**Central carbon metabolites in human SGBS cells at day 3 versus day 0 of adipogenic differentiation**

SGBS cells are a human preadipocyte strain used to model fat-cell development. Day 3 cells are in the induction phase, held in serum-free medium containing insulin, cortisol, triiodothyronine, rosiglitazone (a PPARγ agonist), dexamethasone and the phosphodiesterase inhibitor IBMX. They are compared with confluent day-0 preadipocytes in serum-containing medium. Glycolytic and TCA cycle metabolites were measured by targeted LC-MS/MS.

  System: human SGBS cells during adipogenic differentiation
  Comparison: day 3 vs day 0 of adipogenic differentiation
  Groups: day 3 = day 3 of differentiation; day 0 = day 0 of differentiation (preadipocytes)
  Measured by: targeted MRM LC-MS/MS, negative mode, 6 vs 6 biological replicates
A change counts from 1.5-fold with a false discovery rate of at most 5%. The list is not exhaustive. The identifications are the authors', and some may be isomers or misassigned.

Of 14 compounds tested, 1 was higher and 12 lower in “day 3” than in “day 0”.

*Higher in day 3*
  Pyruvic acid [2.9x]

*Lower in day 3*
  Fructose 1,6-bisphosphate [40x]
  Fructose 6-phosphate [19x]
  Aconitic acid [9.4x]
  Glucose 6-phosphate [7.2x]
  Succinic acid [5.8x]
  2-Oxoglutaric acid [5x]
  Phosphoenolpyruvic acid [2.6x]
  3-Phosphoglyceric acid [2.5x]
  Malic acid [2.5x]
  Oxaloacetic acid [2.3x]
  Fumaric acid [2.3x]
  Citric acid [1.7x]

Almost every measured intermediate is lower at day 3, most strongly fructose 1,6-bisphosphate, fructose 6-phosphate and aconitate. Pyruvate is the only metabolite that rises. The comparison also spans the switch from serum to the hormonal induction cocktail, so part of the shift may reflect the change of medium as well as early differentiation.